Schizosaccharomyces pombe utp13 (Probable U3 small nucleolar RNA-associated protein 13)

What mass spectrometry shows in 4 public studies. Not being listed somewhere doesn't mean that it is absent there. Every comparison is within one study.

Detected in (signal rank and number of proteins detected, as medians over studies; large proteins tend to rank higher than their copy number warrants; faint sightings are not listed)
- cultured cells | no. 1200 of 3000 (2 studies, 1200 to 1300)

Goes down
- Schizosaccharomyces pombe whole-cell lysates | phosphate-free medium for 4 h vs before starvation | 1.4-fold
- Schizosaccharomyces pombe whole-cell lysates | phosphate-free medium for 8 h vs before starvation | 1.5-fold
- Schizosaccharomyces pombe whole-cell lysates | phosphate-free medium for 12 h vs before starvation | 1.4-fold

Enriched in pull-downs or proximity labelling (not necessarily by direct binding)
- anti-GFP pull-downs from fission yeast cells | Hap2-GFP pull-down vs untagged control | quantified only in Hap2-GFP bait (n=3)